## Igfbp5 Insulin-like growth factor-binding protein 5 in Rattus norvegicus [P24594]

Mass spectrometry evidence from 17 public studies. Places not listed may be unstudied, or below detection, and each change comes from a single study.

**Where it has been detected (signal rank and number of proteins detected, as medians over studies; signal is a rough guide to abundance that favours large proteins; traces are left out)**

amygdala  #35 of 76 (1 study)
nucleus accumbens  #37 of 64 (1 study)
prefrontal cortex  #40 of 64 (1 study)
hypothalamus  #46 of 77 (1 study)
dorsal striatum  #44 of 66 (1 study)
cerebrospinal fluid  #300 of 480 (1 study)
C6 cells  #610 of 1300 (1 study)
spinal cord  #1600 of 7100 (1 study)
blood  #830 of 1400 (1 study)
left atrium  #1900 of 5600 (1 study)
right atrium  #2000 of 5700 (1 study)
primitive heart tube  #3100 of 7100 (1 study)
neurointermediate lobe of pituitary  #3800 of 7400 (2 studies, 3600 to 3900)
heart primordium  #3800 of 7200 (1 study)
heart  #3800 of 6700 (1 study)
trigeminal ganglion  #3300 of 4800 (1 study)
right ventricle  #3700 of 5300 (1 study)
glomerulus  #4200 of 6200 (1 study)
hippocampus  #4600 of 6700 (2 studies, 3000 to 6200)
bone marrow mesenchymal stromal cells  #5000 of 7300 (1 study)

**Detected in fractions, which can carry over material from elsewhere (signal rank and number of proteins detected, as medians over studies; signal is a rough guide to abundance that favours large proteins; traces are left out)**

C6 cells, culture medium  #27 of 630 (1 study)

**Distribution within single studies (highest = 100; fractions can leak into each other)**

left atrium 100, right atrium 69, right ventricle 18, left ventricle 9
microvascular fragment spheroids 100, angiotumoroids 95, tumor cell spheroids 22

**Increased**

angiotumoroids of primary rat breast tumor cells co-cultured with adipose-derived microvascular fragments in low-attachment culture vs spheroids of primary rat breast tumor cells grown in low-attachment culture | angiotumoroid (tumor cells plus microvascular fragments) vs tumor cell spheroid | 3x (n=4)
hippocampus of 8.5-month-old male rats | NHE6 knockout vs wild type | 1.4x (n=7)

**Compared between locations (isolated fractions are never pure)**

heart tissue of rats | left atrium vs left ventricle | 6.5x higher (n=3)
heart tissue of rats | right atrium vs right ventricle | 3.9x higher (n=3)

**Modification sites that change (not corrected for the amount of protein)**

S115 phosphorylation (P24594): differentiated rat L6 myotubes | DNP vs untreated | quantified only in DNP (n=4)